## Vitis vinifera VIT_12s0028g00320 Chlorophyll a-b binding protein, chloroplastic

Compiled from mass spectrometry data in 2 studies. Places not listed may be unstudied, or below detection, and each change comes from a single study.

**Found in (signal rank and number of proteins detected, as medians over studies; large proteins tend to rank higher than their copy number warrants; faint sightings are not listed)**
- young leaf (Vitis vinifera with Grapevine red blotch virus); no. 6 of 2400 (1 study)
- young leaf; no. 10 of 2400 (1 study)
- leaf (Vitis vinifera with Grapevine red blotch virus); no. 33 of 3000 (1 study)
- leaf; no. 33 of 2900 (1 study)
- leaf petiole; no. 46 of 3900 (1 study)
- leaf petiole (Vitis vinifera with Grapevine red blotch virus); no. 59 of 4000 (1 study)
- berry mesocarp; no. 420 of 1400 (1 study)

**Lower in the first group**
- veraison vs pre-veraison, in berry mesocarp of Niagara Rosada grapevine: 13x (n=3)
- post-veraison vs pre-veraison, in berry mesocarp of Niagara Rosada grapevine: quantified only in Pre-veraison (n=3)
- post-veraison vs veraison, in berry mesocarp of Niagara Rosada grapevine: quantified only in Veraison (n=3)